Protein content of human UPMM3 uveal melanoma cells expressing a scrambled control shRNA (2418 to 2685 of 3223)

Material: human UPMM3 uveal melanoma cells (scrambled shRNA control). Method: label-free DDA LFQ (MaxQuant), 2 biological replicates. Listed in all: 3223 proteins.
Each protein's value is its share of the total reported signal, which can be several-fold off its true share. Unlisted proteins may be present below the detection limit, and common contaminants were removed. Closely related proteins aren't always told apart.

2418. CLN6 [15 ppm]
2419. LPIN1 [15 ppm]
2420. WDR26 [15 ppm]
2421. FN3KRP [15 ppm]
2422. ABHD16A [15 ppm]
2423. MRPS5 [15 ppm]
2424. TMEM63B [15 ppm]
2425. HTRA1 [15 ppm]
2426. PREPL [15 ppm]
2427. NCDN [15 ppm]
2428. NOP9 [15 ppm]
2429. PMVK [15 ppm]
2430. XRCC1 [15 ppm]
2431. ATG7 [14 ppm]
2432. TEX10 [14 ppm]
2433. PPIG [14 ppm]
2434. EIF2D [14 ppm]
2435. SMG1 [14 ppm]
2436. NSUN4 [14 ppm]
2437. CIAO1 [14 ppm]
2438. STRIP1 [14 ppm]
2439. MRPL16 [14 ppm]
2440. ATP5IF1 [14 ppm]
2441. ACTR10 [14 ppm]
2442. VRK1 [14 ppm]
2443. RCC1L [14 ppm]
2444. TBC1D22A [14 ppm]
2445. SULT1C2 [14 ppm]
2446. MAD1L1 [14 ppm]
2447. STAT2 [14 ppm]
2448. PEA15 [14 ppm]
2449. SCRN2 [14 ppm]
2450. SMARCD2 [14 ppm]
2451. DPYSL4 [14 ppm]
2452. MTA1 [14 ppm]
2453. FAM114A2 [14 ppm]
2454. UBE2Z [14 ppm]
2455. HSPA12A [14 ppm]
2456. ITGA6 [14 ppm]
2457. NCAPH [14 ppm]
2458. DCTD [14 ppm]
2459. SRC [14 ppm]
2460. TM9SF1 [14 ppm]
2461. EXOSC9 [14 ppm]
2462. TBC1D5 [14 ppm]
2463. SLC12A4 [14 ppm]
2464. CRYZL1 [14 ppm]
2465. TRMT5 [14 ppm]
2466. RABL6 [14 ppm]
2467. TRAM1 [14 ppm]
2468. TELO2 [14 ppm]
2469. RUSF1 [13 ppm]
2470. WRNIP1 [13 ppm]
2471. MRPS35 [13 ppm]
2472. CDK5 [13 ppm]
2473. NAA10 [13 ppm]
2474. SSR3 [13 ppm]
2475. ABRAXAS2 [13 ppm]
2476. SLC4A1AP [13 ppm]
2477. PARVA [13 ppm]
2478. NUTF2 [13 ppm]
2479. B3GLCT [13 ppm]
2480. TBC1D10A [13 ppm]
2481. PDE3A [13 ppm]
2482. AKT1 [13 ppm]
2483. ZC3HAV1L [13 ppm]
2484. TRAPPC9 [13 ppm]
2485. PCYT2 [13 ppm]
2486. EPDR1 [13 ppm]
2487. SRSF4 [13 ppm]
2488. VPS29 [13 ppm]
2489. EGLN1 [13 ppm]
2490. NOL9 [13 ppm]
2491. DST [13 ppm]
2492. POSTN [13 ppm]
2493. DHCR7 [13 ppm]
2494. TXNDC12 [13 ppm]
2495. VKORC1 [13 ppm]
2496. NUFIP2 [13 ppm]
2497. SERPINF1 [13 ppm]
2498. KDM3B [13 ppm]
2499. CUX1 [13 ppm]
2500. BABAM2 [13 ppm]
2501. CNOT9 [13 ppm]
2502. GNAI3 [13 ppm]
2503. SNX18 [13 ppm]
2504. RDH13 [13 ppm]
2505. ITGA3 [13 ppm]
2506. PAK4 [13 ppm]
2507. AQR [13 ppm]
2508. VPS52 [13 ppm]
2509. GYG1 [13 ppm]
2510. SGTB [12 ppm]
2511. PDCD4 [12 ppm]
2512. SLC25A25 [12 ppm]
2513. IGF1R [12 ppm]
2514. TLN2 [12 ppm]
2515. MRPL13 [12 ppm]
2516. MGST2 [12 ppm]
2517. CUL7 [12 ppm]
2518. VPS53 [12 ppm]
2519. CLPTM1L [12 ppm]
2520. PPP4R2 [12 ppm]
2521. SMARCAL1 [12 ppm]
2522. PIKFYVE [12 ppm]
2523. TP53RK [12 ppm]
2524. IDI1 [12 ppm]
2525. NAXD [12 ppm]
2526. NUBP2 [12 ppm]
2527. RBM8A [12 ppm]
2528. ATP5PF [12 ppm]
2529. CWF19L1 [12 ppm]
2530. PPP4R1 [12 ppm]
2531. POLR2H [12 ppm]
2532. OS9 [12 ppm]
2533. GM2A [12 ppm]
2534. BZW2 [12 ppm]
2535. DDX56 [12 ppm]
2536. VPS51 [12 ppm]
2537. ERAP1 [12 ppm]
2538. QKI [12 ppm]
2539. STOM [12 ppm]
2540. VTI1B [12 ppm]
2541. SERPINE2 [12 ppm]
2542. GNA11 [12 ppm]
2543. PPM1H [12 ppm]
2544. DHRS4 [12 ppm]
2545. TUBGCP3 [12 ppm]
2546. MMAA [12 ppm]
2547. VNN1 [12 ppm]
2548. MEPCE [12 ppm]
2549. TTYH3 [12 ppm]
2550. OSBPL9 [12 ppm]
2551. PPP6R2 [12 ppm]
2552. DDR2 [12 ppm]
2553. PNPO [12 ppm]
2554. NHSL1 [12 ppm]
2555. RPL22L1 [12 ppm]
2556. CDV3 [12 ppm]
2557. TRMT1L [12 ppm]
2558. NELFCD [12 ppm]
2559. UTP15 [12 ppm]
2560. NOMO1 [12 ppm]
2561. SNTB2 [12 ppm]
2562. TTC7B [12 ppm]
2563. APBB2 [11 ppm]
2564. PPIP5K2 [11 ppm]
2565. CHP1 [11 ppm]
2566. BAG3 [11 ppm]
2567. UTP14A [11 ppm]
2568. RBM17 [11 ppm]
2569. MRPL28 [11 ppm]
2570. CNOT10 [11 ppm]
2571. RHEB [11 ppm]
2572. CPEB2/CPEB3 [11 ppm]
2573. RASA1 [11 ppm]
2574. SCLY [11 ppm]
2575. TSPO [11 ppm]
2576. RNPS1 [11 ppm]
2577. THADA [11 ppm]
2578. NDUFA6 [11 ppm]
2579. BRIX1 [11 ppm]
2580. WBP11 [11 ppm]
2581. RPRD1A [11 ppm]
2582. CHAMP1 [11 ppm]
2583. ZRANB2 [11 ppm]
2584. ZFAND1 [11 ppm]
2585. NUDCD2 [11 ppm]
2586. PRRC1 [11 ppm]
2587. GIPC1 [11 ppm]
2588. NIBAN2 [11 ppm]
2589. NISCH [11 ppm]
2590. RPE [11 ppm]
2591. TBK1 [11 ppm]
2592. SLC44A1 [11 ppm]
2593. TSC1 [11 ppm]
2594. NAGA [11 ppm]
2595. RAPGEF6 [11 ppm]
2596. PI4KB [11 ppm]
2597. SLC66A2 [11 ppm]
2598. GPM6B [11 ppm]
2599. ZC3H14 [11 ppm]
2600. ASH2L [11 ppm]
2601. NT5DC2 [11 ppm]
2602. FAM162A [11 ppm]
2603. RAB39A [11 ppm]
2604. GPX8 [11 ppm]
2605. STRBP [11 ppm]
2606. PATL1 [11 ppm]
2607. HDHD2 [11 ppm]
2608. FHL1 [11 ppm]
2609. CCDC93 [10 ppm]
2610. ATP2C1 [10 ppm]
2611. RTN4IP1 [10 ppm]
2612. PSMF1 [10 ppm]
2613. NUP58 [10 ppm]
2614. GATB [10 ppm]
2615. NOL11 [10 ppm]
2616. CDK5RAP3 [10 ppm]
2617. AUP1 [10 ppm]
2618. BCKDHB [10 ppm]
2619. PIK3R4 [10 ppm]
2620. MFN1 [10 ppm]
2621. SEC11C [10 ppm]
2622. ARFIP2 [10 ppm]
2623. EIF1 [10 ppm]
2624. SLC25A40 [10 ppm]
2625. WDR18 [10 ppm]
2626. LHPP [10 ppm]
2627. NKRF [10 ppm]
2628. PEF1 [10 ppm]
2629. POLRMT [10 ppm]
2630. EHHADH [10 ppm]
2631. HMGCS1 [10 ppm]
2632. CLCC1 [10 ppm]
2633. ZNF326 [10 ppm]
2634. TFCP2 [10 ppm]
2635. SLC11A2 [10 ppm]
2636. GPRC5B [9.9 ppm]
2637. WAPL [9.9 ppm]
2638. CARHSP1 [9.8 ppm]
2639. NBEAL2 [9.8 ppm]
2640. ATP13A2 [9.7 ppm]
2641. RNF31 [9.7 ppm]
2642. SRSF9 [9.7 ppm]
2643. SH3BP1/BARGIN [9.7 ppm]
2644. NUP85 [9.7 ppm]
2645. ATP5MF [9.6 ppm]
2646. SPCS1 [9.6 ppm]
2647. NECTIN2 [9.5 ppm]
2648. HEATR5B [9.5 ppm]
2649. HLTF [9.5 ppm]
2650. TMCO1 [9.5 ppm]
2651. PVR [9.5 ppm]
2652. APIP [9.5 ppm]
2653. RBM28 [9.5 ppm]
2654. MYADM [9.4 ppm]
2655. BABAM1 [9.4 ppm]
2656. SRSF10 [9.4 ppm]
2657. PNO1 [9.4 ppm]
2658. ATP6V1D [9.4 ppm]
2659. GRIPAP1 [9.4 ppm]
2660. ARPC5L [9.3 ppm]
2661. NAGK [9.3 ppm]
2662. DNAJC9 [9.3 ppm]
2663. FRMD8 [9.3 ppm]
2664. ZCCHC8 [9.3 ppm]
2665. NDUFA13 [9.2 ppm]
2666. TRABD [9.2 ppm]
2667. FAT1 [9.2 ppm]
2668. HSPA13 [9.2 ppm]
2669. ZNF598 [9.2 ppm]
2670. NDE1 [9.2 ppm]
2671. ITCH [9.2 ppm]
2672. ARIH2 [9.1 ppm]
2673. YIPF3 [9 ppm]
2674. MMAB [9 ppm]
2675. TIAM2 [9 ppm]
2676. PFDN6 [9 ppm]
2677. FOCAD [9 ppm]
2678. EXOSC4 [9 ppm]
2679. F11R [8.9 ppm]
2680. ITPR2 [8.9 ppm]
2681. GPR107 [8.9 ppm]
2682. UBAP2 [8.8 ppm]
2683. FN1 [8.8 ppm]
2684. RAPH1 [8.8 ppm]
2685. TFB1M [8.8 ppm]